Title: Atovaquone versus untreated drug-sensitive Plasmodium falciparum D6 in human red blood cells

Red blood cells infected with trophozoites of the drug-sensitive D6 strain of P. falciparum were exposed for 2.5 h to 10x IC50 atovaquone and compared with untreated cultures. Atovaquone inhibits the cytochrome bc1 complex of the parasite's mitochondrial electron transport chain. In blood-stage parasites, a key role of this chain is to regenerate ubiquinone, which the pyrimidine-synthesis enzyme dihydroorotate dehydrogenase needs.

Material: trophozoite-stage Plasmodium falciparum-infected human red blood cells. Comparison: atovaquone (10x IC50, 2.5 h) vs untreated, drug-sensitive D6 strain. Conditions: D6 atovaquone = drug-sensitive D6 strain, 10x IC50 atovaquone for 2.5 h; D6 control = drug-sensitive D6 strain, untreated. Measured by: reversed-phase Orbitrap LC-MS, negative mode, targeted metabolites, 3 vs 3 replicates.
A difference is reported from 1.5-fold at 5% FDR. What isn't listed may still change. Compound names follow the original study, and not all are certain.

Of 107 compounds compared, 13 were higher and 5 lower in “D6 atovaquone” than in “D6 control”.

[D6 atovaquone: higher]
  Orotic acid [24×, 3/3 agree]
  Dihydroorotic acid [20×, 3/3 agree]
  N-Carbamoylaspartic acid [9×, 3/3 agree]
  Sedoheptulose 1-phosphate or Sedoheptulose 7-phosphate [3.6×, 3/3 agree]
  IMP [3×, 3/3 agree]
  Thymidine [2.9×, 3/3 agree]
  dTMP [2.3×, 3/3 agree]
  dAMP [2.2×, 3/3 agree]
  Nicotinic acid [1.8×, 3/3 agree]
  dCDP [1.7×, 3/3 agree]
  dCMP [1.7×, 3/3 agree]
  Guanosine [1.6×, 3/3 agree]
  Inosine [1.6×, 3/3 agree]

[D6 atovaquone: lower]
  Acetyl-CoA [2.9×, 3/3 agree]
  CDP [1.8×, 3/3 agree]
  GDP [1.7×, 3/3 agree]
  5'-Methylthioadenosine [1.6×, 3/3 agree]
  ADP [1.6×, 3/3 agree]

The largest rises are in orotate, dihydroorotate and N-carbamoylaspartate, the intermediates around the dihydroorotate dehydrogenase step. Accumulation of dihydroorotate and the preceding N-carbamoylaspartate is expected when the enzyme loses its electron acceptor. That orotate, the product of that step, rises most is unexpected for a block at the enzyme and may reflect imperfect separation of these closely related compounds.